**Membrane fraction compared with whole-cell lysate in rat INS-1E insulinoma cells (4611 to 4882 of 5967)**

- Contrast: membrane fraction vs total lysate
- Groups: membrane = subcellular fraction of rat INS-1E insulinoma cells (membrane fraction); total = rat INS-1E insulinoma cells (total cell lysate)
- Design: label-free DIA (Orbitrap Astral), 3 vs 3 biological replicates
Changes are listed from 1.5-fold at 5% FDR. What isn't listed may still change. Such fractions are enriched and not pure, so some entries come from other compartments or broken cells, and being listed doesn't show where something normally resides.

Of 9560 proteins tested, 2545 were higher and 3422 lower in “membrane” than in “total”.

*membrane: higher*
- Med22 – Mediator of RNA polymerase II transcription subunit 22	1.6×, 3/3 agree
- Cdc5l – Cell division cycle 5-like protein	1.6×, 3/3 agree
- Tmem120b – Transmembrane protein 120B	1.6×, 3/3 agree
- Men1 – Menin	1.6×, 3/3 agree
- Gucy2c – Guanylyl cyclase C	1.6×, 3/3 agree
- Fbxl6 – F-box/LRR-repeat protein 6	1.6×, 3/3 agree
- Pofut2 – GDP-fucose protein O-fucosyltransferase 2	1.6×, 3/3 agree
- C8h15orf61 – Similar to human chromosome 15 open reading frame 61	1.6×, 3/3 agree
- Fktn – Ribitol-5-phosphate transferase	1.6×, 3/3 agree
- Sgsm1 – Small G protein signaling modulator 1	1.6×, 3/3 agree
- Golim4 – Golgi integral membrane protein 4	1.6×, 3/3 agree
- Msh6 – DNA mismatch repair protein	1.6×, 3/3 agree
- Igfbp5 – Insulin-like growth factor-binding protein 5	1.6×, 3/3 agree
- Pitrm1 – Presequence protease, mitochondrial	1.6×, 3/3 agree
- Esyt3 – Extended synaptotagmin-3	1.6×, 3/3 agree
- Cln3 – Battenin	1.6×, 3/3 agree
- Qrsl1 – Glutamyl-tRNA(Gln) amidotransferase subunit A, mitochondrial	1.6×, 3/3 agree
- Zeb1 – Zinc finger E-box-binding homeobox 1	1.6×, 3/3 agree
- Ptch1 – Patched	1.6×, 3/3 agree
- Nicol1 – NELL2-interacting cell ontogeny regulator 1	1.6×, 3/3 agree
- Arid4a – AT-rich interactive domain-containing protein 4A	1.6×, 3/3 agree
- Eif2s2 – Eukaryotic translation initiation factor 2 subunit 2	1.6×, 3/3 agree
- Mrpl20 – Large ribosomal subunit protein bL20m	1.6×, 3/3 agree
- Jph1 – Junctophilin	1.6×, 3/3 agree
- Tm7sf3 – Transmembrane 7 superfamily member 3	1.6×, 3/3 agree
- Hyou1 – Hypoxia up-regulated protein 1	1.6×, 3/3 agree
- Plpp6 – Polyisoprenoid diphosphate/phosphate phosphohydrolase PLPP6	1.6×, 3/3 agree
- RT1-Aw2 – Class I histocompatibility antigen, Non-RT1.A alpha-1 chain	1.6×, 3/3 agree
- Cdyl – Chromodomain Y-like	1.6×, 3/3 agree
- Utp25 – U3 small nucleolar RNA-associated protein 25 homolog	1.6×, 3/3 agree
- Gorasp1 – Golgi reassembly-stacking protein 1	1.6×, 3/3 agree
- Armcx2 – Armadillo repeat containing, X-linked 2	1.6×, 3/3 agree
- Slc5a3 – Sodium/myo-inositol cotransporter	1.6×, 3/3 agree
- Gpt2 – alanine transaminase	1.6×, 3/3 agree
- Pcsk2 – Neuroendocrine convertase 2	1.6×, 3/3 agree
- Grk6 – G protein-coupled receptor kinase	1.6×, 3/3 agree
- Sorcs2 – Sortilin-related VPS10 domain containing receptor 2	1.6×, 3/3 agree
- Pex11a – Peroxisomal biogenesis factor 11 alpha	1.6×, 3/3 agree
- Emc6 – ER membrane protein complex subunit 6	1.6×, 3/3 agree
- Usp3 – Ubiquitin carboxyl-terminal hydrolase	1.6×, 3/3 agree
- Taf5 – Transcription initiation factor TFIID subunit 5	1.6×, 3/3 agree
- Tmbim6 – Bax inhibitor 1	1.6×, 3/3 agree
- Rfc5 – Replication factor C subunit 5	1.6×, 3/3 agree
- Minpp1 – Multiple inositol polyphosphate phosphatase 1	1.6×, 3/3 agree
- Arb2a – ARB2 cotranscriptional regulator A	1.6×, 3/3 agree
- C9h6orf132 – Similar to human chromosome 6 open reading frame 132	1.6×, 3/3 agree
- Slc2a6 – Solute carrier family 2 member 6	1.6×, 3/3 agree
- Degs1 – Sphingolipid delta(4)-desaturase DES1	1.6×, 3/3 agree
- Tex9 – Testis expressed 9	1.6×, 3/3 agree
- Tmem138 – Transmembrane protein 138	1.6×, 3/3 agree
- Cdr2 – Cerebellar degeneration-related 2	1.6×, 3/3 agree
- Gnb2 – Guanine nucleotide-binding protein G(I)/G(S)/G(T) subunit beta-2	1.6×, 3/3 agree
- Dclk2 – Serine/threonine-protein kinase DCLK2	1.6×, 3/3 agree
- Ctsl – Procathepsin L	1.6×, 3/3 agree
- Tmem132a – Transmembrane protein 132A	1.6×, 3/3 agree
- Ankrd12 – Ankyrin repeat domain 12	1.6×, 3/3 agree
- Smg1 – Serine/threonine-protein kinase SMG1	1.6×, 3/3 agree
- Acvr1 – Activin receptor type-1	1.6×, 3/3 agree
- Ptp4a1 – Protein tyrosine phosphatase type IVA 1	1.6×, 3/3 agree
- Bckdha – 2-oxoisovalerate dehydrogenase subunit alpha, mitochondrial	1.6×, 3/3 agree
- Slc20a2 – Sodium-dependent phosphate transporter 2	1.6×, 3/3 agree
- Nr1h2 – Oxysterols receptor LXR-beta	1.6×, 3/3 agree
- Vkorc1l1 – vitamin-K-epoxide reductase (warfarin-sensitive)	1.6×, 3/3 agree
- Elapor2 – Endosome-lysosome associated apoptosis and autophagy regulator family member 2	1.6×, 3/3 agree
- Hspa13 – Heat shock 70 kDa protein 13	1.6×, 3/3 agree
- Ube2j1 – Ubiquitin-conjugating enzyme E2, J1	1.6×, 3/3 agree
- Zfp655 – Zinc finger protein 655	1.6×, 3/3 agree
- Rad54b – RAD54 homolog B	1.6×, 3/3 agree
- Dgcr2 – DiGeorge syndrome critical region gene 2	1.6×, 3/3 agree
- Slc25a12 – Solute carrier family 25 member 12	1.6×, 3/3 agree
- Thoc3 – THO complex subunit 3	1.6×, 3/3 agree
- Spg21 – Maspardin	1.6×, 3/3 agree
- Nipsnap2 – Glioblastoma amplified sequence	1.6×, 3/3 agree
- Med24 – Mediator of RNA polymerase II transcription subunit 24	1.6×, 3/3 agree
- Mllt10 – MLLT10, histone lysine methyltransferase DOT1L cofactor	1.6×, 3/3 agree
- Ubn1 – Ubinuclein 1	1.6×, 3/3 agree
- Vps11 – Vacuolar protein sorting-associated protein 11 homolog	1.6×, 3/3 agree
- Rsad1 – Radical S-adenosyl methionine domain-containing protein	1.6×, 3/3 agree
- Mgme1 – Mitochondrial genome maintenance exonuclease 1	1.6×, 3/3 agree
- Ints6 – Integrator complex subunit 6	1.6×, 3/3 agree
- Galnt7 – N-acetylgalactosaminyltransferase 7	1.6×, 3/3 agree
- Idua – Alpha-L-iduronidase	1.6×, 3/3 agree
- Uggt1 – UDP-glucose:glycoprotein glucosyltransferase 1	1.6×, 3/3 agree
- Mrpl39 – Large ribosomal subunit protein mL39	1.6×, 3/3 agree
- Eef1b2 – Elongation factor 1-beta	1.6×, 3/3 agree
- Terf2ip – Telomeric repeat-binding factor 2-interacting protein 1	1.6×, 3/3 agree
- Foxred2 – FAD-dependent oxidoreductase domain containing 2	1.6×, 3/3 agree
- Sema4f – Semaphorin-4F	1.6×, 3/3 agree
- Dot1l – Histone-lysine N-methyltransferase, H3 lysine-79 specific	1.6×, 3/3 agree
- Ebf3 – Transcription factor COE3	1.6×, 3/3 agree
- Dhdds – Alkyl transferase	1.6×, 3/3 agree
- Cdk8 – Cyclin-dependent kinase 8	1.6×, 3/3 agree
- Rhot2 – Mitochondrial Rho GTPase 2	1.6×, 3/3 agree
- Zswim3 – Zinc finger, SWIM-type containing 3	1.6×, 3/3 agree
- Phc2 – Polyhomeotic homolog 2	1.6×, 3/3 agree
- Map6 – Microtubule-associated protein 6	1.6×, 3/3 agree
- Ndufaf4 – NADH dehydrogenase [ubiquinone] 1 alpha subcomplex assembly factor 4	1.6×, 3/3 agree
- Ythdf1 – YTH domain-containing family protein	1.6×, 3/3 agree
- Cyb5r3 – NADH-cytochrome b5 reductase 3	1.6×, 3/3 agree
- Mfsd2a – MFSD2 lysolipid transporter A, lysophospholipid	1.6×, 3/3 agree
- Prpf38b – Pre-mRNA-splicing factor 38B	1.6×, 3/3 agree
- Pcgf5 – Polycomb group RING finger protein 5	1.6×, 3/3 agree
- Nmnat2 – Nicotinamide/nicotinic acid mononucleotide adenylyltransferase 2	1.6×, 3/3 agree
- Mecom – MDS1 and EVI1 complex locus	1.6×, 3/3 agree
- Bet1 – BET1 homolog	1.6×, 3/3 agree
- Nr2f2 – COUP transcription factor 2	1.6×, 3/3 agree
- Kdm4b – [histone H3]-trimethyl-L-lysine(9) demethylase	1.6×, 3/3 agree
- Slc4a4 – Electrogenic sodium bicarbonate cotransporter 1	1.6×, 3/3 agree
- Tspyl1 – TSPY-like 1	1.6×, 3/3 agree
- Dclk1 – Serine/threonine-protein kinase DCLK1	1.6×, 3/3 agree
- Creb3 – cAMP responsive element binding protein 3	1.6×, 3/3 agree
- Wdr35 – WD repeat-containing protein 35	1.6×, 3/3 agree
- Mtrf1l – Peptide chain release factor 1-like, mitochondrial	1.6×, 3/3 agree
- Il3ra – Interleukin-3 receptor subunit alpha	1.6×, 3/3 agree
- Polrmt – DNA-directed RNA polymerase	1.6×, 3/3 agree
- Emc8 – ER membrane protein complex subunit 8	1.6×, 3/3 agree
- Wdr75 – WD repeat-containing protein 75	1.6×, 3/3 agree
- Cyct – Cytochrome c, testis-specific	1.6×, 3/3 agree
- Baz2b – Bromodomain adjacent to zinc finger domain, 2B	1.6×, 3/3 agree
- Ddx1 – ATP-dependent RNA helicase DDX1	1.6×, 3/3 agree
- Aldh2 – aldehyde dehydrogenase (NAD(+))	1.6×, 3/3 agree
- Zmat3 – Zinc finger matrin-type protein 3	1.6×, 3/3 agree
- Mrpl28 – Large ribosomal subunit protein bL28m	1.6×, 3/3 agree
- Zfp3 – Zinc finger protein 3	1.6×, 3/3 agree
- Cmc2 – COX assembly mitochondrial protein	1.6×, 3/3 agree
- Cntnap4 – Contactin associated protein family member 4	1.6×, 3/3 agree
- Il6r – Interleukin 6 receptor	1.6×, 3/3 agree
- Rbl1 – Retinoblastoma-like protein 1	1.6×, 3/3 agree
- Kiaa0319l – KIAA0319 like	1.6×, 3/3 agree
- Ythdf2 – YTH domain-containing family protein	1.6×, 3/3 agree
- Pcdhgc5 – Protocadherin gamma subfamily B, 7	1.6×, 3/3 agree
- Mbtps1 – Membrane-bound transcription factor site-1 protease	1.6×, 3/3 agree
- Zfp827 – Zinc finger protein 827	1.6×, 3/3 agree
- Lmbrd1 – Lysosomal cobalamin transport escort protein LMBD1	1.6×, 3/3 agree
- Hfe – Hereditary hemochromatosis protein homolog	1.6×, 3/3 agree
- Sf3b1 – Splicing factor 3B subunit 1	1.6×, 3/3 agree

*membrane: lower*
- Exoc3 – Aryl-hydrocarbon receptor repressor	2.6×, 3/3 agree
- Arf6 – ADP-ribosylation factor 6	2.6×, 3/3 agree
- Spire2 – Spire-type actin nucleation factor 2	2.6×, 2/2 agree
- Rimbp2 – RIMS binding protein 2	2.6×, 3/3 agree
- Cetn3 – Centrin-3	2.6×, 3/3 agree
- Spart – Spartin	2.6×, 3/3 agree
- Foxo3 – Forkhead box O3	2.6×, 3/3 agree
- Gnat3 – Guanine nucleotide-binding protein G(t) subunit alpha-3	2.6×, 3/3 agree
- Rad54l2 – RAD54 like 2	2.6×, 3/3 agree
- Pald1 – Paladin	2.6×, 3/3 agree
- Chrac1 – Chromatin accessibility complex subunit 1	2.6×, 3/3 agree
- Snx18 – Sorting nexin	2.6×, 3/3 agree
- Ptpn3 – Tyrosine-protein phosphatase non-receptor type	2.6×, 3/3 agree
- Pole3 – DNA polymerase epsilon subunit 3	2.6×, 3/3 agree
- Exoc1 – Exocyst complex component 1	2.6×, 3/3 agree
- Nosip – Nitric oxide synthase-interacting protein	2.6×, 3/3 agree
- Oard1 – O-acyl-ADP-ribose deacylase 1	2.6×, 3/3 agree
- Map4k5 – Mitogen-activated protein kinase kinase kinase kinase	2.6×, 3/3 agree
- Tollip – Toll-interacting protein	2.6×, 3/3 agree
- Bcar1 – Breast cancer anti-estrogen resistance protein 1	2.6×, 3/3 agree
- Snx7 – Sorting nexin 7	2.5×, 3/3 agree
- Phlpp1 – PH domain leucine-rich repeat protein phosphatase 1	2.5×, 3/3 agree
- Exoc6b – Exocyst complex component	2.5×, 3/3 agree
- Nfatc1 – Nuclear factor of activated T-cells 1	2.5×, 3/3 agree
- ENSRNOG00000069417 – Importin subunit alpha	2.5×, 3/3 agree
- Mef2a – Myocyte enhancer factor 2a	2.5×, 3/3 agree
- Negr1 – Neuronal growth regulator 1	2.5×, 2/2 agree
- Snrpf – Small nuclear ribonucleoprotein F	2.5×, 3/3 agree
- Psmd14 – Proteasome (Prosome, macropain) 26S subunit, non-ATPase, 14	2.5×, 3/3 agree
- Haus8 – HAUS augmin-like complex subunit 8	2.5×, 3/3 agree
- Ptrhd1 – peptidyl-tRNA hydrolase	2.5×, 3/3 agree
- Supt4h1 – SPT4 homolog, DSIF elongation factor subunit	2.5×, 3/3 agree
- Dab2ip – DAB2 interacting protein	2.5×, 3/3 agree
- Rtf2 – Replication termination factor 2	2.5×, 3/3 agree
- Polr3h – DNA-directed RNA polymerase subunit	2.5×, 3/3 agree
- Thg1l – Probable tRNA(His) guanylyltransferase	2.5×, 3/3 agree
- Vps51 – Vacuolar protein sorting-associated protein 51 homolog	2.5×, 3/3 agree
- Fam83h – Family with sequence similarity 83, member H	2.5×, 3/3 agree
- Wfikkn1 – WAP, follistatin/kazal, immunoglobulin, kunitz and netrin domain containing 1	2.5×, 3/3 agree
- Nova2 – NOVA alternative splicing regulator 2	2.5×, 3/3 agree
- Mcrip1 – Mapk-regulated corepressor-interacting protein 1	2.5×, 3/3 agree
- Bin3 – Bridging integrator 3	2.5×, 3/3 agree
- Surf6 – Surfeit 6	2.5×, 3/3 agree
- Ccz1 – CCZ1 homolog, vacuolar protein trafficking and biogenesis associated	2.5×, 3/3 agree
- Chn3 – Chimaerin	2.5×, 3/3 agree
- Kctd13 – PDIP1	2.5×, 3/3 agree
- Ccne1 – G1/S-specific cyclin-E1	2.5×, 3/3 agree
- Sec23a – Protein transport protein SEC23	2.5×, 3/3 agree
- Ccdc86 – Coiled-coil domain-containing protein 86	2.5×, 3/3 agree
- Lsm2 – U6 snRNA-associated Sm-like protein LSm2	2.5×, 3/3 agree
- H3f3a-ps3 – H3.3 histone A, pseudogene 3	2.5×, 3/3 agree
- Nek8 – Serine/threonine-protein kinase Nek8	2.5×, 3/3 agree
- Eif2b5 – Translation initiation factor eIF2B subunit epsilon	2.5×, 3/3 agree
- Kctd5 – BTB/POZ domain-containing protein KCTD5	2.5×, 3/3 agree
- Auts2 – Activator of transcription and developmental regulator AUTS2	2.5×, 3/3 agree
- Mettl25 – Methyltransferase like 25	2.5×, 3/3 agree
- Psmd3 – 26S proteasome non-ATPase regulatory subunit 3	2.5×, 3/3 agree
- Zc3h12b – Zinc finger CCCH-type containing 12B	2.5×, 2/2 agree
- Eif2b2 – Translation initiation factor eIF2B subunit beta	2.5×, 3/3 agree
- Hsc70-ps1 – Heat shock cognate protein 70, pseudogene 1	2.5×, 3/3 agree
- Psmd12 – 26S proteasome non-ATPase regulatory subunit 12	2.5×, 3/3 agree
- Sec24c – SEC24 homolog C, COPII coat complex component	2.5×, 3/3 agree
- Shc2 – SHC-transforming protein 2	2.5×, 3/3 agree
- Psme3ip1 – Proteasome activator subunit 3 interacting protein 1	2.5×, 3/3 agree
- Atp6v1c1 – V-type proton ATPase subunit C 1	2.5×, 3/3 agree
- Rad1 – Cell cycle checkpoint protein RAD1	2.5×, 3/3 agree
- Rad51c – DNA repair protein RAD51 homolog 3	2.5×, 3/3 agree
- Kndc1 – Kinase non-catalytic C-lobe domain-containing protein 1	2.5×, 2/2 agree
- Filip1 – Filamin-A-interacting protein 1	2.5×, 3/3 agree
- Cdc42ep4 – CDC42 effector protein 4	2.5×, 3/3 agree
- Dync1li1 – Cytoplasmic dynein 1 light intermediate chain 1	2.5×, 3/3 agree
- Cdk2 – Cyclin-dependent kinase 2	2.5×, 3/3 agree
- Ppp2r5e – Serine/threonine-protein phosphatase 2A 56 kDa regulatory subunit	2.5×, 3/3 agree
- Eif2b3 – Translation initiation factor eIF2B subunit gamma	2.5×, 3/3 agree
- Mis12 – Protein MIS12 homolog	2.5×, 3/3 agree
- Lrba – Lipopolysaccharide-responsive and beige-like anchor protein	2.5×, 3/3 agree
- Lap3 – Cytosol aminopeptidase	2.5×, 3/3 agree
- Bltp3b – Bridge-like lipid transfer protein family member 3B	2.5×, 3/3 agree
- Dus1l – tRNA-dihydrouridine(16/17) synthase	2.5×, 3/3 agree
- Ephx2 – Bifunctional epoxide hydrolase 2	2.5×, 3/3 agree
- Nup210 – Nuclear pore membrane glycoprotein 210	2.5×, 3/3 agree
- Clta – Clathrin light chain A	2.4×, 3/3 agree
- Cc2d1a – Coiled-coil and C2 domain-containing protein 1A	2.4×, 3/3 agree
- Eif4a2 – Eukaryotic initiation factor 4A-II	2.4×, 3/3 agree
- Jmy – Junction mediating and regulatory protein, p53 cofactor	2.4×, 3/3 agree
- Dlg2 – Discs large MAGUK scaffold protein 2	2.4×, 3/3 agree
- Wtip – WT1 interacting protein	2.4×, 2/2 agree
- Atp6v1b2 – V-type proton ATPase subunit B, brain isoform	2.4×, 3/3 agree
- Abitram – Protein Abitram	2.4×, 3/3 agree
- Strap – Serine-threonine kinase receptor-associated protein	2.4×, 3/3 agree
- Prdm8 – PR/SET domain 8	2.4×, 2/2 agree
- Capza1 – F-actin-capping protein subunit alpha-1	2.4×, 3/3 agree
- Cox4i1 – Cytochrome c oxidase subunit 4 isoform 1, mitochondrial	2.4×, 3/3 agree
- Phldb2 – Pleckstrin homology-like domain, family B, member 2	2.4×, 3/3 agree
- Uchl5 – Ubiquitin carboxyl-terminal hydrolase	2.4×, 3/3 agree
- Socs6 – Suppressor of cytokine signaling 6	2.4×, 3/3 agree
- Tinf2 – TERF1 interacting nuclear factor 2	2.4×, 3/3 agree
- Lsm3 – U6 snRNA-associated Sm-like protein LSm3	2.4×, 3/3 agree
- Usp35 – ubiquitinyl hydrolase 1	2.4×, 3/3 agree
- Klhl20 – Kelch-like protein 20	2.4×, 3/3 agree
- Dscc1 – Sister chromatid cohesion protein DCC1	2.4×, 3/3 agree
- Syn2 – Synapsin-2	2.4×, 3/3 agree
- Efhc1 – EF-hand domain containing 1	2.4×, 3/3 agree
- Fgd6 – FYVE, RhoGEF and PH domain containing 6	2.4×, 3/3 agree
- Tmem201 – Transmembrane protein 201	2.4×, 3/3 agree
- Pold4 – DNA polymerase delta 4, accessory subunit	2.4×, 3/3 agree
- Vps53 – Vacuolar protein sorting-associated protein 53 homolog	2.4×, 3/3 agree
- Sdcbp – Syntenin-1	2.4×, 3/3 agree
- Wdtc1 – WD and tetratricopeptide repeats protein 1	2.4×, 3/3 agree
- Dbr1 – Lariat debranching enzyme	2.4×, 3/3 agree
- Pus10 – tRNA pseudouridine(55) synthase	2.4×, 3/3 agree
- Znf467 – Zinc finger protein 467	2.4×, 3/3 agree
- Dcp1b – 5'-(N(7)-methylguanosine 5'-triphospho)-[mRNA] hydrolase	2.4×, 3/3 agree
- Snapin – SNARE-associated protein Snapin	2.4×, 3/3 agree
- Sptbn2 – Spectrin beta chain, non-erythrocytic 2	2.4×, 3/3 agree
- Ddx3y – RNA helicase	2.4×, 3/3 agree
- Traf3 – TNF receptor-associated factor	2.4×, 3/3 agree
- Tpd52l1 – TPD52 like 1	2.4×, 3/3 agree
- Arhgef2 – Rho guanine nucleotide exchange factor 2	2.4×, 3/3 agree
- Aldh9a1 – 4-trimethylaminobutyraldehyde dehydrogenase	2.4×, 3/3 agree
- Osbpl1a – Oxysterol-binding protein-related protein 1	2.4×, 3/3 agree
- Bicd2 – BICD cargo adaptor 2	2.4×, 3/3 agree
- Exoc4 – Exocyst complex component Sec8	2.4×, 3/3 agree
- Parg – Poly(ADP-ribose) glycohydrolase	2.4×, 3/3 agree
- Plpbp – Pyridoxal phosphate homeostasis protein	2.4×, 3/3 agree
- Dnajc8 – DnaJ homolog subfamily C member 8	2.4×, 3/3 agree
- Kctd12 – Potassium channel tetramerization domain containing 12	2.4×, 3/3 agree
- Mri1 – Methylthioribose-1-phosphate isomerase	2.4×, 3/3 agree
- Chd1l – Chromodomain helicase DNA binding protein 1-like	2.4×, 3/3 agree
- Patl1 – Protein PAT1 homolog 1	2.4×, 3/3 agree
- Hspa2 – Heat shock-related 70 kDa protein 2	2.4×, 3/3 agree
- Plin2 – Perilipin	2.4×, 3/3 agree
- Rwdd2b – RWD domain-containing protein	2.4×, 3/3 agree
- Ube2b – Ubiquitin-conjugating enzyme E2 B	2.4×, 3/3 agree
- Dennd4c – DENN domain containing 4C	2.4×, 3/3 agree
- Exoc2 – Exocyst complex component 2	2.4×, 3/3 agree